Title: Homo sapiens RNF113A, E3 ubiquitin-protein ligase RNF113A (entries 1 to 197 of 395)

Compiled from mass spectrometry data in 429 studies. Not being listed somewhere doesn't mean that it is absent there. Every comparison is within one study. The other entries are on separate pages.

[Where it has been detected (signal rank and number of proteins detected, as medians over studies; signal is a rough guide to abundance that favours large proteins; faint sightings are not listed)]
* HEL cells | rank 1200 of 5500 (1 study)
* umbilical vein endothelial cells | rank 1500 of 6500 (1 study)
* K029A cells | rank 1700 of 6600 (1 study)
* EBC-1 cells | rank 1400 of 5000 (2 studies, 1400 to 1500)
* AsPC-1 cells | rank 1800 of 6700 (1 study)
* Hep3B2.1-7 cells | rank 1900 of 6600 (1 study)
* NCI-H929 cells | rank 2200 of 8500 (1 study)
* SNU-423 cells | rank 2000 of 6600 (1 study)
* BxPC-3 cells | rank 1400 of 3400 (2 studies)
* prostate tumor orthograft (Homo sapiens with Mus musculus) | rank 1300 of 2700 (1 study)
* NLF cells | rank 1500 of 3600 (1 study)
* Merkel cell carcinoma xenograft tumor (Homo sapiens with Mus musculus) | rank 2600 of 11000 (1 study)
* OV81.2 cells | rank 2200 of 7200 (1 study)
* colorectal tumor | rank 2600 of 10000 (1 study)
* NBL-S cells | rank 1600 of 3900 (1 study)
* memory T cells | rank 2000 of 5500 (1 study)
* NCI-H1975 cells | rank 2400 of 7900 (1 study)
* lung adenocarcinoma cells | rank 2300 of 7100 (2 studies)
* GSC456 glioblastoma stem cells | rank 2300 of 7000 (1 study)
* intermediate monocytes | rank 1800 of 4100 (1 study)
* OE33 cells | rank 1700 of 3700 (1 study)
* B-ALL cells | rank 1200 of 1800 (1 study)
* neurons | rank 2200 of 5800 (1 study)
* OPM-2 cells | rank 2700 of 8100 (1 study)
* KBM-7 cells | rank 2600 of 7500 (1 study)
* OCI-Ly1 cells | rank 2700 of 7900 (1 study)
* Ramos cells | rank 2500 of 6700 (2 studies, 1400 to 3600)
* naive T cells | rank 2200 of 5400 (1 study)
* SW620 cells | rank 2500 of 6700 (4 studies, 2100 to 4100)
* NALM-6 cells | rank 2800 of 8100 (1 study)
* RPMI-8226 cells | rank 2400 of 6200 (2 studies, 2100 to 2700)
* MAST109 cells | rank 2900 of 8700 (1 study)
* IMR-90 cells | rank 2700 of 7500 (1 study)
* KMS-34 cells | rank 2100 of 4700 (1 study)
* BeWo b30 cells | rank 2000 of 4000 (1 study)
* MDA-MB-468 cells | rank 2800 of 8200 (2 studies, 2500 to 3200)
* CD4+ T cells | rank 2700 of 7700 (2 studies, 2100 to 3300)
* double-positive cells | rank 2400 of 5800 (1 study)
* HAP1 cells | rank 2800 of 7200 (7 studies, 2500 to 4700)
* Mast97 cells | rank 3100 of 8700 (1 study)
* SUM159PT cells | rank 2600 of 6400 (3 studies, 2600 to 2900)
* T2 cells | rank 2200 of 4700 (1 study)
* A549 cells (Homo sapiens with Simian adenovirus Y25 with Severe acute respiratory syndrome coronavirus 2) | rank 2600 of 6400 (1 study)
* KCNR cells | rank 3100 of 8700 (1 study)
* thymus | rank 1800 of 3100 (1 study)
* AMO-1 cells | rank 2400 of 5300 (1 study)
* OCI-AML2 cells | rank 2400 of 5200 (2 studies, 2300 to 2500)
* U937 cells | rank 2500 of 5400 (6 studies, 1800 to 3000)
* osteosarcoma cells | rank 2900 of 7100 (1 study)
* aortic smooth muscle cells | rank 2500 of 5300 (1 study)
* JJN-3 cells | rank 3200 of 8400 (1 study)
* JeKo-1 cells | rank 2600 of 5500 (1 study)
* bone marrow plasma cells | rank 2200 of 3900 (1 study)
* imBMEP-A cells | rank 2100 of 3500 (1 study)
* H460 cells | rank 2800 of 6500 (1 study)
* Flp-In 293 cells | rank 3100 of 7700 (1 study)
* HL-60 cells | rank 2600 of 5400 (3 studies, 2000 to 3800)
* lymphoma cell lines | rank 3400 of 9100 (1 study)
* SK-OV-3 cells | rank 2200 of 3900 (1 study)
* U1 cells (Homo sapiens with Human immunodeficiency virus 1) | rank 2900 of 6400 (1 study)
* SIG-M5 cells | rank 2800 of 5800 (1 study)
* UM-UC-3 cells | rank 2600 of 5200 (1 study)
* PANC-1 cells | rank 3100 of 7200 (4 studies, 1900 to 3600)
* SEM cells | rank 3300 of 8100 (1 study)
* colon | rank 2500 of 4600 (2 studies, 2400 to 2500)
* MCF-7 cells | rank 3100 of 7000 (14 studies, middle half 2900 to 3600)
* MV4-11 cells | rank 3200 of 7400 (3 studies, 2900 to 5200)
* CD34+ hematopoietic stem/progenitor cells | rank 3100 of 7000 (1 study)
* telencephalic organoids | rank 2800 of 5900 (1 study)
* BT-549 cells | rank 3200 of 7200 (2 studies, 3100 to 3200)
* PEO1 cells | rank 2900 of 6300 (1 study)
* mammary epithelial and breast cancer cell lines | rank 2400 of 4300 (1 study)
* hematopoietic stem cells | rank 2200 of 3500 (1 study)
* melanoma cells | rank 3200 of 7400 (1 study)
* MCF7 and T47D cells | rank 3200 of 7400 (1 study)
* giant cell tumor of bone cells | rank 3200 of 7000 (1 study)
* THP-1 cells | rank 3000 of 6100 (8 studies, middle half 2400 to 3700)
* fibroblasts (Homo sapiens with human cytomegalovirus) | rank 3100 of 6600 (1 study)
* HT-1080 cells | rank 3500 of 8200 (3 studies, 3200 to 5000)
* SK-MEL-28 cells | rank 4000 of 11000 (1 study)
* MOLT-4 cells | rank 3000 of 6100 (1 study)
* SW48 cells | rank 2200 of 3400 (1 study)
* BE(2)-C cells | rank 3300 of 7400 (1 study)
* Hs 578T cells | rank 2900 of 5500 (1 study)
* SW480 and SW620 cells | rank 2400 of 3700 (1 study)
* Mono-Mac-6 cells | rank 3000 of 6000 (1 study)
* NCI-H2030 cells | rank 3500 of 7900 (1 study)
* PSN1 cells | rank 3700 of 8900 (1 study)
* iPSC-derived retinal pigment epithelium | rank 3400 of 7600 (1 study)
* LP-1 cells | rank 3600 of 8100 (1 study)
* HFFF-TERT fibroblasts (Homo sapiens with Human betaherpesvirus 5) | rank 3300 of 7000 (2 studies, 2900 to 3700)
* HCCLM3 cells | rank 3000 of 5800 (1 study)
* Flp-In T-REx 293 cells | rank 3600 of 8300 (1 study)
* EA.hy926 cells | rank 3500 of 7900 (2 studies, 2800 to 4200)
* pancreatic cancer cells | rank 3100 of 6300 (1 study)
* QH cells | rank 2400 of 3500 (1 study)
* A549-ACE2 cells (Homo sapiens with Severe acute respiratory syndrome coronavirus 2) | rank 3100 of 6000 (2 studies, 2800 to 3400)
* SW1990 cells | rank 3400 of 7000 (1 study)
* cultured cancer cells | rank 3700 of 8300 (1 study)
* AC16 cells (Homo sapiens with Severe acute respiratory syndrome coronavirus 2) | rank 2700 of 4400 (1 study)
* HEK293 Flp-In cells | rank 3700 of 8400 (1 study)
* activated CD4+ T cells | rank 2400 of 3400 (1 study)
* Caco-2 cells (Homo sapiens with Severe acute respiratory syndrome coronavirus 2) | rank 2700 of 4500 (1 study)
* MCF10A cells | rank 3400 of 7300 (2 studies, 2100 to 4800)
* HEK293T cells | rank 3200 of 6300 (27 studies, middle half 2600 to 3700)
* CD4+CCR6+ T cells | rank 2900 of 5000 (1 study)
* SNU-C5 cells | rank 3600 of 8000 (1 study)
* SNU-C5 cells (Homo sapiens with Escherichia coli) | rank 3900 of 9100 (1 study)
* 22Rv1 cells | rank 2900 of 5100 (1 study)
* MM.1S cells | rank 3100 of 5900 (7 studies, 2400 to 3500)
* LS180 cells | rank 4200 of 11000 (1 study)
* A375 cells | rank 3300 of 6400 (8 studies, middle half 2400 to 3900)
* RS4;11 cells | rank 3100 of 5800 (1 study)
* neural progenitor cells | rank 3300 of 6700 (2 studies, 3100 to 3500)
* DAOY cells | rank 3400 of 7000 (1 study)
* H441 cells | rank 3600 of 7700 (2 studies, 3300 to 3900)
* induced regulatory T cells | rank 2400 of 3500 (1 study)
* Jurkat cells | rank 3500 of 7100 (10 studies, middle half 3000 to 4100)
* NB4 cells | rank 3200 of 6000 (1 study)
* prostate cancer cells | rank 4100 of 9600 (1 study)
* NCI-H660 cells | rank 4000 of 9500 (1 study)
* SW480 cells | rank 3600 of 7400 (6 studies, 2200 to 5600)
* SD-1 cells | rank 3200 of 5700 (1 study)
* MEG-01 cells | rank 3600 of 7400 (1 study)
* OV231 cells | rank 3500 of 7200 (1 study)
* MDA-MB-231 cells | rank 3200 of 5800 (14 studies, middle half 2700 to 3500)
* PL-21 cells | rank 3200 of 5700 (1 study)
* T cells | rank 2800 of 4400 (3 studies, 1800 to 3700)
* urothelial cells (Homo sapiens with BK polyomavirus) | rank 3700 of 7500 (1 study)
* EOL-1 cells | rank 3200 of 5900 (1 study)
* RKO cells | rank 3600 of 7100 (4 studies, 2600 to 4600)
* OCI-AML5 cells | rank 3300 of 5900 (1 study)
* PLB-985 cells | rank 3300 of 5900 (1 study)
* ME-1 cells | rank 3200 of 5800 (1 study)
* K562 cells | rank 3500 of 6900 (17 studies, middle half 2800 to 4100)
* cerebral organoids | rank 3700 of 7700 (2 studies, 3400 to 4100)
* MM6 cells | rank 3300 of 5900 (1 study)
* tonsil | rank 3000 of 5000 (1 study)
* urothelial cells | rank 3700 of 7500 (1 study)
* KM12 cells | rank 3500 of 6700 (1 study)
* SKM-1 cells | rank 3400 of 6000 (1 study)
* 293T cells (Homo sapiens with Severe acute respiratory syndrome coronavirus 2) | rank 3800 of 7600 (1 study)
* Kasumi-1 cells | rank 3400 of 5900 (1 study)
* LM2 cells | rank 3800 of 7400 (1 study)
* 293T cells | rank 3800 of 7600 (1 study)
* mesenchymal stem cells | rank 3600 of 6900 (2 studies, 3400 to 3900)
* BLM cells | rank 3900 of 7700 (1 study)
* SK-N-BE(2) cells | rank 3600 of 6800 (2 studies, 3200 to 4100)
* DLD-1 cells | rank 3900 of 7800 (2 studies, 3700 to 4100)
* RC-K8 cells | rank 3900 of 7800 (1 study)
* SK-MEL-147 cells | rank 4000 of 8000 (1 study)
* AGS cells | rank 3200 of 5300 (3 studies, 3100 to 5000)
* THP-1 macrophages (Homo sapiens with Vaccinia virus) | rank 3800 of 7200 (1 study)
* KG-1 cells | rank 3500 of 6000 (1 study)
* SK-N-BE(2) cells (Homo sapiens with Human alphaherpesvirus 3) | rank 3300 of 5600 (1 study)
* embryoid bodies | rank 4400 of 9500 (1 study)
* A549 cells | rank 3800 of 7300 (18 studies, middle half 3100 to 4100)
* SK-N-BE(2)-C cells | rank 3100 of 4700 (1 study)
* 1BR3-hTERT cells | rank 3900 of 7400 (1 study)
* LPS141 cells | rank 3700 of 6600 (1 study)
* KG-1a cells | rank 3500 of 6000 (1 study)
* trophectoderm-like cells | rank 4200 of 8600 (1 study)
* HFFF2 cells (Homo sapiens with Human betaherpesvirus 5) | rank 3700 of 6800 (1 study)
* HEK293 cells | rank 3800 of 7100 (25 studies, middle half 3000 to 4100)
* A431 cells | rank 4000 of 8000 (2 studies, 3600 to 4500)
* A549 cells (Homo sapiens with Severe acute respiratory syndrome coronavirus 2) | rank 3500 of 6000 (2 studies, 3100 to 3900)
* UT-7 cells | rank 3500 of 5900 (1 study)
* 143B cells | rank 3100 of 4500 (1 study)
* HFFF-TERT fibroblasts (Homo sapiens with human cytomegalovirus) | rank 3900 of 7300 (1 study)
* osteoblasts | rank 3800 of 7100 (1 study)
* gastric cancer cell lines | rank 4000 of 7500 (1 study)
* bone marrow mesenchymal stem cells | rank 3800 of 7100 (1 study)
* AML cells | rank 3600 of 6000 (3 studies, 2600 to 3900)
* colorectal cancer organoids | rank 3700 of 6300 (2 studies, 3000 to 4300)
* Ewing sarcoma xenograft tumors (Homo sapiens with Mus musculus) | rank 3400 of 5600 (1 study)
* HaCaT cells | rank 4200 of 8400 (3 studies, 3900 to 5500)
* A549 cells (Homo sapiens with Influenza A virus) | rank 4300 of 8600 (3 studies, 2900 to 5400)
* A549-ACE2 cells | rank 3500 of 5700 (3 studies, 3100 to 3600)
* LNCaP cells | rank 3700 of 6400 (4 studies, 2900 to 4100)
* HEL92.1.7 cells | rank 3600 of 5800 (1 study)
* LM3 cells | rank 3400 of 5300 (1 study)
* SH-SY5Y cells | rank 4200 of 8000 (10 studies, middle half 3500 to 5000)
* glioblastoma cells | rank 4400 of 8700 (2 studies, 3500 to 5200)
* luminal progenitor cells | rank 3600 of 5800 (1 study)
* T47D cells | rank 3900 of 6900 (1 study)
* THP-1 cells (Homo sapiens with Semliki Forest virus) | rank 3300 of 4900 (1 study)
* prostate cancer organoids | rank 4000 of 7100 (1 study)
* pancreatic neuroendocrine neoplasm | rank 3900 of 7000 (1 study)
* Huh7 cells | rank 4200 of 7900 (6 studies, 2600 to 5600)
* fibroblasts (Homo sapiens with Human betaherpesvirus 5) | rank 3900 of 6900 (1 study)
* breast tumor | rank 3300 of 4900 (1 study)
* retinal pigment epithelium | rank 4000 of 7100 (1 study)
* leukemic stem/progenitor cells | rank 4200 of 7800 (1 study)
* PC-3 cells | rank 4100 of 7600 (3 studies, 1800 to 4400)
* GAMG cells | rank 4100 of 7400 (1 study)
* A549-ACE2 cells (Homo sapiens with Severe acute respiratory syndrome-related coronavirus) | rank 3600 of 5700 (1 study)
* Calu-3 cells (Homo sapiens with Severe acute respiratory syndrome coronavirus 2) | rank 4100 of 7500 (2 studies, 4100 to 4200)